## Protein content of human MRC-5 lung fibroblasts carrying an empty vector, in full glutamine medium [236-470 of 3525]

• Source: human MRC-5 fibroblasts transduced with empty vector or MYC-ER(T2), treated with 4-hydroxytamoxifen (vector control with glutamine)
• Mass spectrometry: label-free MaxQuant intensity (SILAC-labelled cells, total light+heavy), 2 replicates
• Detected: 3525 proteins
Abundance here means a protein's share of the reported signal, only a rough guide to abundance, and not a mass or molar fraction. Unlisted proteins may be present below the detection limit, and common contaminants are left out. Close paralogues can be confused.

gene	accession	description	amount (ppm)
PYGB	P11216	Glycogen phosphorylase, brain form	830
RPL9	P32969	Large ribosomal subunit protein uL6	830
KIF5B	P33176	Kinesin-1 heavy chain	820
RPL8	P62917	Large ribosomal subunit protein uL2	820
PRPF8	Q6P2Q9	Pre-mRNA-processing-splicing factor 8	810
MAPRE1	Q15691	Microtubule-associated protein RP/EB family member 1	810
RPL13A/RPL13AP3	P40429	Large ribosomal subunit protein uL13	810
RPL26L1	Q9UNX3	Ribosomal protein uL24-like	800
CSE1L	P55060	Exportin-2	800
RARS1	P54136	Arginine--tRNA ligase, cytoplasmic	800
EIF3A	Q14152	Eukaryotic translation initiation factor 3 subunit A	800
ADH5	P11766	Alcohol dehydrogenase class-3	780
UAP1	Q16222	UDP-N-acetylhexosamine pyrophosphorylase	780
ILF3	Q12906	Interleukin enhancer-binding factor 3	780
EPRS1	P07814	Bifunctional glutamate/proline--tRNA ligase	780
RPL27A	P46776	Large ribosomal subunit protein uL15	780
SRP72	O76094	Signal recognition particle subunit SRP72	770
PAICS	P22234	Bifunctional phosphoribosylaminoimidazole carboxylase/phosphoribosylaminoimidazole succinocarboxamide synthetase	770
YWHAH	Q04917	14-3-3 protein eta	760
PSMD11	O00231	26S proteasome non-ATPase regulatory subunit 11	760
U2AF2	P26368	Splicing factor U2AF 65 kDa subunit	760
PTGES3	Q15185	Prostaglandin E synthase 3	760
RPS14	P62263	Small ribosomal subunit protein uS11	750
SEPTIN2	Q15019	Septin-2	750
AARS1	P49588	Alanine--tRNA ligase, cytoplasmic	740
ARPC5	O15511	Actin-related protein 2/3 complex subunit 5	730
PLIN3	O60664	Perilipin-3	730
RPL31	P62899	Large ribosomal subunit protein eL31	730
RPL21	P46778	Large ribosomal subunit protein eL21	720
PDCD6IP	Q8WUM4	Programmed cell death 6-interacting protein	720
RPL32	P62910	Large ribosomal subunit protein eL32	720
EIF3L	Q9Y262	Eukaryotic translation initiation factor 3 subunit L	720
PRKCSH	P14314	Glucosidase 2 subunit beta	710
SSB	P05455	Lupus La protein	710
EIF3C/EIF3CL	Q99613	Eukaryotic translation initiation factor 3 subunit C	710
AP2B1	P63010	AP-2 complex subunit beta	700
SEPTIN11	Q9NVA2	Septin-11	700
NPEPPS	P55786	Puromycin-sensitive aminopeptidase	700
COPA	P53621	Coatomer subunit alpha	690
PRMT1	Q99873	Protein arginine N-methyltransferase 1	690
NUDC	Q9Y266	Nuclear migration protein nudC	690
H3C15/H3C1/H3-3A	Q71DI3	Histone H3.2	690
PPP2R1A	P30153	Serine/threonine-protein phosphatase 2A 65 kDa regulatory subunit A alpha isoform	690
PEBP1	P30086	Phosphatidylethanolamine-binding protein 1	690
ARPC2	O15144	Actin-related protein 2/3 complex subunit 2	680
COTL1	Q14019	Coactosin-like protein	680
HSPD1	P10809	60 kDa heat shock protein, mitochondrial	680
CAPRIN1	Q14444	Caprin-1	680
DBN1	Q16643	Drebrin	680
RAB11B/RAB11A	Q15907	Ras-related protein Rab-11B	670
EZR	P15311	Ezrin	670
BANF1	O75531	Barrier-to-autointegration factor	670
PSMD12	O00232	26S proteasome non-ATPase regulatory subunit 12	670
RAP1B/RAP1BL	P61224	Ras-related protein Rap-1b	650
PSMA6	P60900	Proteasome subunit alpha type-6	640
LASP1	Q14847	LIM and SH3 domain protein 1	640
RPS25	P62851	Small ribosomal subunit protein eS25	640
IPO7	O95373	Importin-7	640
DSTN	P60981	Destrin	640
SEPTIN9	Q9UHD8	Septin-9	630
NME1	P15531	Nucleoside diphosphate kinase A	630
TNPO1	Q92973	Transportin-1	620
MYH10	P35580	Myosin-10	620
LMO7	Q8WWI1	LIM domain only protein 7	620
GSTO1	P78417	Glutathione S-transferase omega-1	620
GCN1	Q92616	Stalled ribosome sensor GCN1	620
FERMT2	Q96AC1	Fermitin family homolog 2	620
HNRNPDL	O14979	Heterogeneous nuclear ribonucleoprotein D-like	610
BZW1	Q7L1Q6	eIF5-mimic protein 2	610
RPN1	P04843	Dolichyl-diphosphooligosaccharide--protein glycosyltransferase subunit 1	610
PPA1	Q15181	Inorganic pyrophosphatase	610
ACTR1A	P61163	Alpha-centractin	610
RPL29	P47914	Large ribosomal subunit protein eL29	600
CYCS	P99999	Cytochrome c	600
IMPDH2	P12268	Inosine-5'-monophosphate dehydrogenase 2	600
CKAP5	Q14008	Cytoskeleton-associated protein 5	590
XPO1	O14980	Exportin-1	590
RPL30	P62888	Large ribosomal subunit protein eL30	590
TPM1	P09493	Tropomyosin alpha-1 chain	590
RPL12	P30050	Large ribosomal subunit protein uL11	590
YBX1	P67809	Y-box-binding protein 1	580
PDLIM1	O00151	PDZ and LIM domain protein 1	580
STRAP	Q9Y3F4	Serine-threonine kinase receptor-associated protein	580
PDIA6	Q15084	Protein disulfide-isomerase A6	580
TPR	P12270	Nucleoprotein TPR	570
PSMB1	P20618	Proteasome subunit beta type-1	570
SET	Q01105	Protein SET	570
MATR3	P43243	Matrin-3	570
EIF5	P55010	Eukaryotic translation initiation factor 5	570
HNRNPR	O43390	Heterogeneous nuclear ribonucleoprotein R	560
EIF3E	P60228	Eukaryotic translation initiation factor 3 subunit E	560
PSMA5	P28066	Proteasome subunit alpha type-5	560
PDLIM7	Q9NR12	PDZ and LIM domain protein 7	560
IARS1	P41252	Isoleucine--tRNA ligase, cytoplasmic	560
PSMA7	O14818	Proteasome subunit alpha type-7	560
ATIC	P31939	Bifunctional purine biosynthesis protein ATIC	560
HNRNPA0	Q13151	Heterogeneous nuclear ribonucleoprotein A0	560
HSPA9	P38646	Stress-70 protein, mitochondrial	560
TARS1	P26639	Threonine--tRNA ligase 1, cytoplasmic	550
ILF2	Q12905	Interleukin enhancer-binding factor 2	550
EIF1	P41567	Eukaryotic translation initiation factor 1	540
PSMC2	P35998	26S proteasome regulatory subunit 7	540
MTHFD1	P11586	C-1-tetrahydrofolate synthase, cytoplasmic	540
GDI1	P31150	Rab GDP dissociation inhibitor alpha	540
IGF2BP3	O00425	Insulin-like growth factor 2 mRNA-binding protein 3	540
ITGA2	P17301	Integrin alpha-2	540
SFPQ	P23246	Splicing factor, proline- and glutamine-rich	540
ATP5F1B	P06576	ATP synthase F(1) complex subunit beta, mitochondrial	530
PSMD2	Q13200	26S proteasome non-ATPase regulatory subunit 2	530
PRDX6	P30041	Peroxiredoxin-6	530
FSCN1	Q16658	Fascin	530
NIBAN2	Q96TA1	Protein Niban 2	520
PPP1CA	P62136	Serine/threonine-protein phosphatase PP1-alpha catalytic subunit	520
RPS28	P62857	Small ribosomal subunit protein eS28	520
DPYSL3	Q14195	Dihydropyrimidinase-related protein 3	520
RPS20	P60866	Small ribosomal subunit protein uS10	510
EEA1	Q15075	Early endosome antigen 1	510
NUTF2	P61970	Nuclear transport factor 2	510
PARK7	Q99497	Parkinson disease protein 7	510
ARHGAP1	Q07960	Rho GTPase-activating protein 1	510
SF3B1	O75533	Splicing factor 3B subunit 1	510
ZYX	Q15942	Zyxin	500
UGDH	O60701	UDP-glucose 6-dehydrogenase	500
YARS1	P54577	Tyrosine--tRNA ligase, cytoplasmic	500
HSPB1	P04792	Heat shock protein beta-1	500
CTTN	Q14247	Src substrate cortactin	500
GARS1	P41250	Glycine--tRNA ligase	500
EIF4A3	P38919	Eukaryotic initiation factor 4A-III	500
KTN1	Q86UP2	Kinectin	490
CAPZA1	P52907	F-actin-capping protein subunit alpha-1	490
RPL36	Q9Y3U8	Large ribosomal subunit protein eL36	490
MYLK	Q15746	Myosin light chain kinase, smooth muscle	490
HEXB	P07686	Beta-hexosaminidase subunit beta	480
ESYT1	Q9BSJ8	Extended synaptotagmin-1	480
KLC1	Q07866	Kinesin light chain 1	480
CAPZB	P47756	F-actin-capping protein subunit beta	480
DDX39B	Q13838	Spliceosome RNA helicase DDX39B	480
PCNA	P12004	Proliferating cell nuclear antigen	480
ARF4	P18085	ADP-ribosylation factor 4	480
SF3B2	Q13435	Splicing factor 3B subunit 2	470
ERH	P84090	Enhancer of rudimentary homolog	470
LRPPRC	P42704	Leucine-rich PPR motif-containing protein, mitochondrial	460
SLC3A2	P08195	Amino acid transporter heavy chain SLC3A2	460
EHD2	Q9NZN4	EH domain-containing protein 2	460
DPYSL2	Q16555	Dihydropyrimidinase-related protein 2	460
CAPN2	P17655	Calpain-2 catalytic subunit	460
RAB1B	Q9H0U4	Ras-related protein Rab-1B	460
SERBP1	Q8NC51	SERPINE1 mRNA-binding protein 1	450
RPL35A	P18077	Large ribosomal subunit protein eL33	450
LGALS3	P17931	Galectin-3	450
RPL14	P50914	Large ribosomal subunit protein eL14	450
CDV3	Q9UKY7	Protein CDV3 homolog	450
TPD52L2	O43399	Tumor protein D54	450
PARP1	P09874	Poly [ADP-ribose] polymerase 1	450
ACTR3	P61158	Actin-related protein 3	440
DST	Q03001	Dystonin	440
MAP1A	P78559	Microtubule-associated protein 1A	440
LARS1	Q9P2J5	Leucine--tRNA ligase, cytoplasmic	440
CYB5R3	P00387	NADH-cytochrome b5 reductase 3	440
RTCB	Q9Y3I0	RNA-splicing ligase RtcB homolog	440
PRDX5	P30044	Peroxiredoxin-5, mitochondrial	440
ERP29	P30040	Endoplasmic reticulum resident protein 29	430
TUBB3	Q13509	Tubulin beta-3 chain	430
CNN2	Q99439	Calponin-2	430
CSDE1	O75534	Cold shock domain-containing protein E1	430
PSME1	Q06323	Proteasome activator complex subunit 1	420
PSMD3	O43242	26S proteasome non-ATPase regulatory subunit 3	420
KHSRP	Q92945	Far upstream element-binding protein 2	420
GSPT1	P15170	Eukaryotic peptide chain release factor GTP-binding subunit ERF3A	420
RTRAF	Q9Y224	RNA transcription, translation and transport factor protein	420
FKBP10	Q96AY3	Peptidyl-prolyl cis-trans isomerase FKBP10	420
HARS1	P12081	Histidine--tRNA ligase, cytoplasmic	410
RPS26	P62854	Small ribosomal subunit protein eS26	410
RANGAP1	P46060	Ran GTPase-activating protein 1	410
EIF2S3/EIF2S3B	P41091	Eukaryotic translation initiation factor 2 subunit 3	410
RAB2A	P61019	Ras-related protein Rab-2A	410
PSMD6	Q15008	26S proteasome non-ATPase regulatory subunit 6	410
GART	P22102	Trifunctional purine biosynthetic protein adenosine-3	410
MTAP	Q13126	S-methyl-5'-thioadenosine phosphorylase	410
RPS27L	Q71UM5	Ribosomal protein eS27-like	410
PHGDH	O43175	D-3-phosphoglycerate dehydrogenase	400
TFRC	P02786	Transferrin receptor protein 1	400
PEA15	Q15121	Astrocytic phosphoprotein PEA-15	400
HDGF	P51858	Hepatoma-derived growth factor	400
RPS23	P62266	Small ribosomal subunit protein uS12	400
PSMA2	P25787	Proteasome subunit alpha type-2	400
UBE2I	P63279	SUMO-conjugating enzyme UBC9	400
PSMC1	P62191	26S proteasome regulatory subunit 4	400
MAGOHB	Q96A72	Protein mago nashi homolog 2	400
SERPINB2	P05120	Plasminogen activator inhibitor 2	400
TMPO	P42166	Lamina-associated polypeptide 2, isoform alpha	390
HYOU1	Q9Y4L1	Hypoxia up-regulated protein 1	390
ABRACL	Q9P1F3	Costars family protein ABRACL	390
SNRNP200	O75643	U5 small nuclear ribonucleoprotein 200 kDa helicase	390
RALY	Q9UKM9	RNA-binding protein Raly	390
PSMD13	Q9UNM6	26S proteasome non-ATPase regulatory subunit 13	390
RPS15	P62841	Small ribosomal subunit protein uS19	380
MDH2	P40926	Malate dehydrogenase, mitochondrial	380
TMOD3	Q9NYL9	Tropomodulin-3	380
PSMC5	P62195	26S proteasome regulatory subunit 8	380
EIF3M	Q7L2H7	Eukaryotic translation initiation factor 3 subunit M	380
AP2A1	O95782	AP-2 complex subunit alpha-1	380
CACYBP	Q9HB71	Calcyclin-binding protein	370
WARS1	P23381	Tryptophan--tRNA ligase, cytoplasmic	370
ELOC	Q15369	Elongin-C	370
SARS1	P49591	Serine--tRNA ligase, cytoplasmic	370
LMNB2	Q03252	Lamin-B2	370
FUS	P35637	RNA-binding protein FUS	360
PRDX2	P32119	Peroxiredoxin-2	360
UGP2	Q16851	UTP--glucose-1-phosphate uridylyltransferase	360
FAM114A1	Q8IWE2	Protein NOXP20	360
HNRNPH1	P31943	Heterogeneous nuclear ribonucleoprotein H	360
CAPNS1	P04632	Calpain small subunit 1	360
STAT1	P42224	Signal transducer and activator of transcription 1-alpha/beta	360
ARPC1B	O15143	Actin-related protein 2/3 complex subunit 1B	360
PSMA4	P25789	Proteasome subunit alpha type-4	360
IGF2BP1	Q9NZI8	Insulin-like growth factor 2 mRNA-binding protein 1	360
EFTUD2	Q15029	116 kDa U5 small nuclear ribonucleoprotein component	360
GANAB	Q14697	Neutral alpha-glucosidase AB	360
HNRNPF	P52597	Heterogeneous nuclear ribonucleoprotein F	360
EIF3F	O00303	Eukaryotic translation initiation factor 3 subunit F	360
ETF1	P62495	Eukaryotic peptide chain release factor subunit 1	360
NAP1L4	Q99733	Nucleosome assembly protein 1-like 4	360
PSMD1	Q99460	26S proteasome non-ATPase regulatory subunit 1	360
HMGB2	P26583	High mobility group protein B2	350
SEC31A	O94979	Protein transport protein Sec31A	350
UBE2V2	Q15819	Ubiquitin-conjugating enzyme E2 variant 2	350
NAA15	Q9BXJ9	N-alpha-acetyltransferase 15, NatA auxiliary subunit	350
MDH1	P40925	Malate dehydrogenase, cytoplasmic	350
PUF60	Q9UHX1	Poly(U)-binding-splicing factor PUF60	350
SUGT1	Q9Y2Z0	Protein SGT1 homolog	340
TOP2A	P11388	DNA topoisomerase 2-alpha	340
SSRP1	Q08945	FACT complex subunit SSRP1	340
FUBP1	Q96AE4	Far upstream element-binding protein 1	340
TOP1	P11387	DNA topoisomerase 1	340